## NSP2 – Thiohydroximate-O-sulfate sulfur/sulfate-lyase (nitrile-forming) NSP2, Arabidopsis thaliana

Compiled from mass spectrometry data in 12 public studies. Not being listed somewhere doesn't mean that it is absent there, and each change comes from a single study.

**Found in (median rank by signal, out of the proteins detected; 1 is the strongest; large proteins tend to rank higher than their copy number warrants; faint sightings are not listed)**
seed — #43 of 1400 (3 studies, 22 to 58)
dry seed — #70 of 2800 (1 study)
root — #850 of 6200 (2 studies, 180 to 1500)
shoot — #1200 of 5200 (2 studies, 170 to 2300)

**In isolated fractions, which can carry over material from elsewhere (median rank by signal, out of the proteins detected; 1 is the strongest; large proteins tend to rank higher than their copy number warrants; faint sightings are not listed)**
seed, polysomes — #50 of 5300 (1 study)
seed, monosomes — #91 of 6300 (1 study)
hypocotyl, cytosol — #450 of 2900 (1 study)

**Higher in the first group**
G. diazotrophicus PAL5 volatiles (21 days) vs no volatiles [roots of Arabidopsis thaliana seedlings]: 3.4x (n=3)
Cvi-0 vs Col-0, imbibed seeds, monosomal fraction [seeds of Arabidopsis thaliana accession Cvi-0 vs seeds of Arabidopsis thaliana accession Col-0]: 3.9x (n=3)
Cvi-0 vs Col-0, imbibed seeds, polysomal fraction [seeds of Arabidopsis thaliana accession Cvi-0 vs seeds of Arabidopsis thaliana accession Col-0]: 1.7x (n=3)
rof1 rof2 double mutant vs wild type, both at 22 °C [rof1 rof2 double mutant Arabidopsis thaliana seedlings vs wild-type Arabidopsis thaliana seedlings]: 1.8x (n=3)

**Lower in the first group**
YFP-AFP2 overexpression vs Col-0 wild type [dry seeds of Arabidopsis thaliana]: 1.6x (n=3)
48 h vs 26 h after imbibition [seeds of Arabidopsis thaliana Col-0]: 3x (n=3)
72 h vs 48 h after imbibition [seeds of Arabidopsis thaliana Col-0]: 2.5x (n=3)
imbibed (48 h) vs after-ripened seeds, monosomal fraction [seeds of Arabidopsis thaliana accession Col-0]: 3.2x (n=3)
72 h white light vs 0 h (etiolated) [whole seedlings of Arabidopsis thaliana Col-0 grown 3 days in the dark]: 1.7x (n=3)
96 h white light vs 0 h (etiolated) [whole seedlings of Arabidopsis thaliana Col-0 grown 3 days in the dark]: 1.8x (n=3)
heterozygous uS10c deletion vs wild type [3-day-old Arabidopsis thaliana seedlings]: 2.2x (n=3)
bpg2 mutant with heterozygous uS10c deletion vs wild type [3-day-old Arabidopsis thaliana seedlings]: 1.9x (n=3)